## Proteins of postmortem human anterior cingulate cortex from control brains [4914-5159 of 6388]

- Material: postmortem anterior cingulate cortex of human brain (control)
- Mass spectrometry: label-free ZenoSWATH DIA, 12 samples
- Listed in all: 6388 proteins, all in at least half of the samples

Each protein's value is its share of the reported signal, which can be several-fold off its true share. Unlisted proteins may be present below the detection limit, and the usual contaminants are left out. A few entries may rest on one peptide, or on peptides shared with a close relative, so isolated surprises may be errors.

Rank	Gene	Protein name	Amount (ppm)	Seen in
4914	FBLN5	Fibulin-5	9.6	12/12
4915	PNMA2	Paraneoplastic antigen Ma2	9.6	12/12
4916	EDC3	Enhancer of mRNA-decapping protein 3	9.6	12/12
4917	UNC45A	Protein unc-45 homolog A	9.6	12/12
4918	HSD11B1	11-beta-hydroxysteroid dehydrogenase 1	9.6	11/12
4919	RFT1	Man(5)GlcNAc(2)-PP-dolichol translocation protein RFT1	9.5	11/12
4920	RPL36AL	Ribosomal protein eL42-like	9.5	12/12
4921	PGM5	Phosphoglucomutase-like protein 5	9.5	12/12
4922	HEATR5B	HEAT repeat-containing protein 5B	9.5	12/12
4923	MAP7D2	MAP7 domain-containing protein 2	9.5	12/12
4924	RNF20	E3 ubiquitin-protein ligase BRE1A	9.5	12/12
4925	SGCB	Beta-sarcoglycan	9.5	12/12
4926	GDAP2	Ganglioside-induced differentiation-associated protein 2	9.5	12/12
4927	TENM2	Teneurin-2	9.5	12/12
4928	WLS	Protein wntless homolog	9.5	12/12
4929	ASB1	Ankyrin repeat and SOCS box protein 1	9.5	12/12
4930	LEMD3	Inner nuclear membrane protein Man1	9.5	12/12
4931	FUT8	Alpha-(1,6)-fucosyltransferase	9.5	11/12
4932	CSTF2	Cleavage stimulation factor subunit 2	9.5	12/12
4933	CABLES1	CDK5 and ABL1 enzyme substrate 1	9.5	12/12
4934	UBE2F	NEDD8-conjugating enzyme UBE2F	9.5	12/12
4935	C3orf33	Protein C3orf33	9.5	10/12
4936	RPL21	Large ribosomal subunit protein eL21	9.4	12/12
4937	CCN2	CCN family member 2	9.4	12/12
4938	KCNT1	Potassium channel subfamily T member 1	9.4	12/12
4939	KCNJ6	G protein-activated inward rectifier potassium channel 2	9.4	12/12
4940	CUL9	Cullin-9	9.4	12/12
4941	MTHFD2L	Bifunctional methylenetetrahydrofolate dehydrogenase/cyclohydrolase 2, mitochondrial	9.4	12/12
4942	C1orf198	Uncharacterized protein C1orf198	9.4	12/12
4943	ARL5A	ADP-ribosylation factor-like protein 5A	9.4	12/12
4944	THG1L	Probable tRNA(His) guanylyltransferase	9.4	12/12
4945	GAB2	GRB2-associated-binding protein 2	9.4	10/12
4946	SMG1	Serine/threonine-protein kinase SMG1	9.4	12/12
4947	SMAD4	Mothers against decapentaplegic homolog 4	9.4	12/12
4948	DCUN1D5	DCN1-like protein 5	9.4	10/12
4949	AKTIP	AKT-interacting protein	9.4	12/12
4950	UBTF	Nucleolar transcription factor 1	9.4	12/12
4951	JPH1	Junctophilin-1	9.4	12/12
4952	ANO6	Anoctamin-6	9.4	12/12
4953	RAB27A	Ras-related protein Rab-27A	9.4	11/12
4954	FBP1	Fructose-1,6-bisphosphatase 1	9.3	12/12
4955	KCNJ11	ATP-sensitive inward rectifier potassium channel 11	9.3	11/12
4956	FBXW11	F-box/WD repeat-containing protein 11	9.3	12/12
4957	PLEKHG5	Pleckstrin homology domain-containing family G member 5	9.3	11/12
4958	CENPE	Centromere-associated protein E	9.3	8/12
4959	CHIC2	Cysteine-rich hydrophobic domain-containing protein 2	9.3	12/12
4960	STON2	Stonin-2	9.3	12/12
4961	UFSP2	Ufm1-specific protease 2	9.3	12/12
4962	BIRC2	Baculoviral IAP repeat-containing protein 2	9.3	12/12
4963	SESN1	Sestrin-1	9.3	9/12
4964	SARDH	Sarcosine dehydrogenase, mitochondrial	9.3	12/12
4965	WDTC1	WD and tetratricopeptide repeats protein 1	9.3	12/12
4966	MPO	Myeloperoxidase	9.3	12/12
4967	XRN2	5'-3' exoribonuclease 2	9.3	12/12
4968	ADCY3	Adenylate cyclase type 3	9.3	12/12
4969	IGHA2	Immunoglobulin heavy constant alpha 2	9.3	9/12
4970	CLPX	ATP-dependent clpX-like chaperone, mitochondrial	9.3	12/12
4971	ARFGAP3	ADP-ribosylation factor GTPase-activating protein 3	9.3	12/12
4972	ZNF638	Zinc finger protein 638	9.2	12/12
4973	XAB2	Pre-mRNA-splicing factor SYF1	9.2	11/12
4974	AMT	Aminomethyltransferase, mitochondrial	9.2	12/12
4975	SUN1	SUN domain-containing protein 1	9.2	12/12
4976	ATRX	Transcriptional regulator ATRX	9.2	12/12
4977	NUP43	Nucleoporin Nup43	9.2	12/12
4978	KCTD6	BTB/POZ domain-containing protein KCTD6	9.2	12/12
4979	NUDT9	ADP-ribose pyrophosphatase, mitochondrial	9.2	12/12
4980	ARAP2	Arf-GAP with Rho-GAP domain, ANK repeat and PH domain-containing protein 2	9.2	12/12
4981	PSMB8	Proteasome subunit beta type-8	9.2	12/12
4982	TATDN3	Deoxyribonuclease TATDN3	9.2	12/12
4983	CLDN10	Claudin-10	9.2	12/12
4984	CPEB4	Cytoplasmic polyadenylation element-binding protein 4	9.2	12/12
4985	CNTN6	Contactin-6	9.2	12/12
4986	MCF2	Proto-oncogene DBL	9.2	8/12
4987	FHIP1B	FHF complex subunit HOOK-interacting protein 1B	9.2	12/12
4988	TBC1D10A	TBC1 domain family member 10A	9.2	12/12
4989	BEGAIN	Brain-enriched guanylate kinase-associated protein	9.2	12/12
4990	LRRC4C	Leucine-rich repeat-containing protein 4C	9.2	12/12
4991	MAN2B2	Epididymis-specific alpha-mannosidase	9.1	12/12
4992	GJB6	Gap junction beta-6 protein	9.1	12/12
4993	S1PR5	Sphingosine 1-phosphate receptor 5	9.1	12/12
4994	SEC24A	Protein transport protein Sec24A	9.1	12/12
4995	SHC2	SHC-transforming protein 2	9.1	12/12
4996	PRICKLE2	Prickle-like protein 2	9.1	11/12
4997	LONRF2	LON peptidase N-terminal domain and RING finger protein 2	9.1	12/12
4998	PDGFRB	Platelet-derived growth factor receptor beta	9.1	12/12
4999	INPPL1	Phosphatidylinositol 3,4,5-trisphosphate 5-phosphatase 2	9.1	12/12
5000	STIM2	Stromal interaction molecule 2	9.1	12/12
5001	TNFRSF21	Tumor necrosis factor receptor superfamily member 21	9.1	12/12
5002	SCGN	Secretagogin	9.1	10/12
5003	PI16	Peptidase inhibitor 16	9.1	12/12
5004	RASA3	Ras GTPase-activating protein 3	9.1	12/12
5005	KCTD4	BTB/POZ domain-containing protein KCTD4	9.1	12/12
5006	ACY3	N-acyl-aromatic-L-amino acid amidohydrolase (carboxylate-forming)	9.1	11/12
5007	SRPRA	Signal recognition particle receptor subunit alpha	9	12/12
5008	ASCC1	Activating signal cointegrator 1 complex subunit 1	9	12/12
5009	MRPS11	Small ribosomal subunit protein uS11m	9	12/12
5010	INSR	Insulin receptor	9	12/12
5011	MRTO4	mRNA turnover protein 4 homolog	9	12/12
5012	SPTLC1	Serine palmitoyltransferase 1	9	12/12
5013	SNX11	Sorting nexin-11	9	12/12
5014	CSPG4	Chondroitin sulfate proteoglycan 4	9	12/12
5015	PPP4R4	Serine/threonine-protein phosphatase 4 regulatory subunit 4	9	12/12
5016	IRAG1	Inositol 1,4,5-triphosphate receptor associated 1	9	12/12
5017	PSMB10	Proteasome subunit beta type-10	9	12/12
5018	SLC6A12	Sodium- and chloride-dependent betaine transporter	9	12/12
5019	SLC39A7	Zinc transporter SLC39A7	9	12/12
5020	SSU72	RNA polymerase II subunit A C-terminal domain phosphatase SSU72	9	12/12
5021	CHKB	Choline/ethanolamine kinase	9	12/12
5022	MMGT1	ER membrane protein complex subunit 5	9	11/12
5023	ARHGAP25	Rho GTPase-activating protein 25	9	12/12
5024	MTREX	Exosome RNA helicase MTR4	9	12/12
5025	DGKH	Diacylglycerol kinase eta	9	12/12
5026	TAF15	TATA-binding protein-associated factor 2N	8.9	10/12
5027	LPIN1	Phosphatidate phosphatase LPIN1	8.9	12/12
5028	NMD3	60S ribosomal export protein NMD3	8.9	12/12
5029	SEPSECS	O-phosphoseryl-tRNA(Sec) selenium transferase	8.9	7/12
5030	MRE11	Double-strand break repair protein MRE11	8.9	12/12
5031	USP54	Ubiquitin carboxyl-terminal hydrolase 54	8.9	12/12
5032	BZW2	eIF5-mimic protein 1	8.9	12/12
5033	DENND4C	DENN domain-containing protein 4C	8.8	12/12
5034	MAGED1	Melanoma-associated antigen D1	8.8	12/12
5035	NUDT4	Diphosphoinositol polyphosphate phosphohydrolase 2	8.8	11/12
5036	MAP6D1	MAP6 domain-containing protein 1	8.8	11/12
5037	SLC7A1	High affinity cationic amino acid transporter 1	8.8	12/12
5038	VPS9D1	VPS9 domain-containing protein 1	8.8	12/12
5039	CLNS1A	Methylosome subunit pICln	8.8	12/12
5040	CNOT7	CCR4-NOT transcription complex subunit 7	8.8	12/12
5041	MTA1	Metastasis-associated protein MTA1	8.8	12/12
5042	BST1	ADP-ribosyl cyclase/cyclic ADP-ribose hydrolase 2	8.8	10/12
5043	ARIH2	E3 ubiquitin-protein ligase ARIH2	8.8	12/12
5044	HYCC1	Hyccin	8.8	12/12
5045	FRS3	Fibroblast growth factor receptor substrate 3	8.8	12/12
5046	ANO3	Anoctamin-3	8.8	12/12
5047	PFDN4	Prefoldin subunit 4	8.8	12/12
5048	RETREG1	Reticulophagy regulator 1	8.8	12/12
5049	GFM2	Ribosome-releasing factor 2, mitochondrial	8.8	12/12
5050	LIN7B	Protein lin-7 homolog B	8.8	12/12
5051	FARS2	Phenylalanine--tRNA ligase, mitochondrial	8.8	12/12
5052	ADRA2A	Alpha-2A adrenergic receptor	8.8	12/12
5053	RELL2	RELT-like protein 2	8.7	10/12
5054	TEX264	Testis-expressed protein 264	8.7	12/12
5055	PLD2	Phospholipase D2	8.7	12/12
5056	ASIC2	Acid-sensing ion channel 2	8.7	12/12
5057	RPIA	Ribose-5-phosphate isomerase	8.7	12/12
5058	RPS6KC1	Ribosomal protein S6 kinase delta-1	8.7	12/12
5059	COL4A4	Collagen alpha-4(IV) chain	8.7	12/12
5060	SNX24	Sorting nexin-24	8.7	12/12
5061	LUC7L2	Putative RNA-binding protein Luc7-like 2	8.7	12/12
5062	ANKRD13A	Ankyrin repeat domain-containing protein 13A	8.7	12/12
5063	CASKIN2	Caskin-2	8.7	12/12
5064	SEMA4A	Semaphorin-4A	8.7	12/12
5065	TSPYL4	Testis-specific Y-encoded-like protein 4	8.7	11/12
5066	PCDHAC2	Protocadherin alpha-C2	8.7	12/12
5067	GNAL	Guanine nucleotide-binding protein G(olf) subunit alpha	8.7	12/12
5068	RAB40C	Ras-related protein Rab-40C	8.7	12/12
5069	NCKAP1L	Nck-associated protein 1-like	8.7	12/12
5070	DPY19L3	Protein C-mannosyl-transferase DPY19L3	8.7	9/12
5071	PLEKHO2	Pleckstrin homology domain-containing family O member 2	8.6	12/12
5072	HVCN1	Voltage-gated hydrogen channel 1	8.6	12/12
5073	TPBG	Trophoblast glycoprotein	8.6	12/12
5074	MIA2	Melanoma inhibitory activity protein 2	8.6	12/12
5075	TSPAN5	Tetraspanin-5	8.6	12/12
5076	PYCARD	Apoptosis-associated speck-like protein containing a CARD	8.6	12/12
5077	USP39	Ubiquitin carboxyl-terminal hydrolase 39	8.6	12/12
5078	CHN2	Beta-chimaerin	8.6	12/12
5079	CDC34	Ubiquitin-conjugating enzyme E2 R1	8.6	12/12
5080	IFIT2	Interferon-induced protein with tetratricopeptide repeats 2	8.6	11/12
5081	UBE2L6	Ubiquitin/ISG15-conjugating enzyme E2 L6	8.6	12/12
5082	TMEM47	Transmembrane protein 47	8.6	11/12
5083	TBR1	T-box brain protein 1	8.6	12/12
5084	PRAMEF2/PRAMEF1/PRAMEF13	PRAME family member 2	8.6	12/12
5085	MIF4GD	MIF4G domain-containing protein	8.6	12/12
5086	ADCK5	Uncharacterized aarF domain-containing protein kinase 5	8.6	12/12
5087	COG2	Conserved oligomeric Golgi complex subunit 2	8.6	12/12
5088	SNRPD2	Small nuclear ribonucleoprotein Sm D2	8.6	12/12
5089	ITGA5	Integrin alpha-5	8.5	10/12
5090	SGSH	N-sulphoglucosamine sulphohydrolase	8.5	12/12
5091	GRK3	G protein-coupled receptor kinase 3	8.5	12/12
5092	S100A16	Protein S100-A16	8.5	11/12
5093	TSPAN13	Tetraspanin-13	8.5	12/12
5094	SNAP47	Synaptosomal-associated protein 47	8.5	12/12
5095	PKN1	Serine/threonine-protein kinase N1	8.5	12/12
5096	SMPD4	Sphingomyelin phosphodiesterase 4	8.5	12/12
5097	MGAT1	Alpha-1,3-mannosyl-glycoprotein 2-beta-N-acetylglucosaminyltransferase	8.5	11/12
5098	LMTK2	Serine/threonine-protein kinase LMTK2	8.5	12/12
5099	DEPTOR	DEP domain-containing mTOR-interacting protein	8.5	12/12
5100	ELP6	Elongator complex protein 6	8.5	12/12
5101	MAGED4	Melanoma-associated antigen D4	8.5	12/12
5102	NGB	Neuroglobin	8.4	11/12
5103	PRRC1	Protein PRRC1	8.4	11/12
5104	CERT1	Ceramide transfer protein	8.4	12/12
5105	IL1RAPL1	Interleukin-1 receptor accessory protein-like 1	8.4	12/12
5106	UNK	RING finger protein unkempt homolog	8.4	12/12
5107	EFNB1	Ephrin-B1	8.4	12/12
5108	CAV2	Caveolin-2	8.4	12/12
5109	KPNA5	Importin subunit alpha-6	8.4	11/12
5110	PARP4	Protein mono-ADP-ribosyltransferase PARP4	8.4	12/12
5111	CNR1	Cannabinoid receptor 1	8.4	12/12
5112	GGA2	ADP-ribosylation factor-binding protein GGA2	8.4	12/12
5113	ABHD17C	Alpha/beta hydrolase domain-containing protein 17C	8.4	12/12
5114	DDR1	Epithelial discoidin domain-containing receptor 1	8.4	12/12
5115	LXN	Latexin	8.4	12/12
5116	CD209	CD209 antigen	8.4	8/12
5117	PHKG2	Phosphorylase b kinase gamma catalytic chain, liver/testis isoform	8.4	12/12
5118	PIN4	Peptidyl-prolyl cis-trans isomerase NIMA-interacting 4	8.4	12/12
5119	ASAP2	Arf-GAP with SH3 domain, ANK repeat and PH domain-containing protein 2	8.4	12/12
5120	CNTN5	Contactin-5	8.3	12/12
5121	INPP5K	Inositol polyphosphate 5-phosphatase K	8.3	12/12
5122	HECW1	E3 ubiquitin-protein ligase HECW1	8.3	12/12
5123	REV1	DNA repair protein REV1	8.3	11/12
5124	RAPGEF5	Rap guanine nucleotide exchange factor 5	8.3	8/12
5125	PCNP	PEST proteolytic signal-containing nuclear protein	8.3	12/12
5126	IGLV3-19	Immunoglobulin lambda variable 3-19	8.3	10/12
5127	GID8	Glucose-induced degradation protein 8 homolog	8.3	9/12
5128	PCDHGA5	Protocadherin gamma-A5	8.3	12/12
5129	TCEA1	Transcription elongation factor A protein 1	8.3	12/12
5130	DDX21	Nucleolar RNA helicase 2	8.3	12/12
5131	MRPL53	Large ribosomal subunit protein mL53	8.3	10/12
5132	SOS1	Son of sevenless homolog 1	8.3	12/12
5133	PPEF1	Serine/threonine-protein phosphatase with EF-hands 1	8.3	12/12
5134	TIMMDC1	Complex I assembly factor TIMMDC1, mitochondrial	8.3	12/12
5135	MGMT	Methylated-DNA--protein-cysteine methyltransferase	8.2	12/12
5136	PEG10	Retrotransposon-derived protein PEG10	8.2	12/12
5137	UBE2A	Ubiquitin-conjugating enzyme E2 A	8.2	12/12
5138	MINDY2	Ubiquitin carboxyl-terminal hydrolase MINDY-2	8.2	12/12
5139	LRRC8C	Volume-regulated anion channel subunit LRRC8C	8.2	12/12
5140	FERMT3	Fermitin family homolog 3	8.2	12/12
5141	NCOA5	Nuclear receptor coactivator 5	8.2	12/12
5142	IL1RAP	Interleukin-1 receptor accessory protein	8.2	12/12
5143	RCN2	Reticulocalbin-2	8.2	12/12
5144	TTC13	Tetratricopeptide repeat protein 13	8.2	7/12
5145	SRRM1	Serine/arginine repetitive matrix protein 1	8.2	12/12
5146	SERGEF	Secretion-regulating guanine nucleotide exchange factor	8.2	12/12
5147	FKBP10	Peptidyl-prolyl cis-trans isomerase FKBP10	8.2	12/12
5148	PRPF38A	Pre-mRNA-splicing factor 38A	8.2	12/12
5149	DEPDC5	GATOR1 complex protein DEPDC5	8.2	12/12
5150	IKBKB	Inhibitor of nuclear factor kappa-B kinase subunit beta	8.2	12/12
5151	MRM3	rRNA methyltransferase 3, mitochondrial	8.2	12/12
5152	NEDD4	E3 ubiquitin-protein ligase NEDD4	8.2	12/12
5153	C1R	Complement C1r subcomponent	8.2	12/12
5154	APH1B	Gamma-secretase subunit APH-1B	8.2	11/12
5155	PLEK	Pleckstrin	8.2	11/12
5156	MRPS31	Small ribosomal subunit protein mS31	8.1	12/12
5157	SCARB1	Scavenger receptor class B member 1	8.1	11/12
5158	QRICH1	Transcriptional regulator QRICH1	8.1	12/12
5159	VASN	Vasorin	8.1	12/12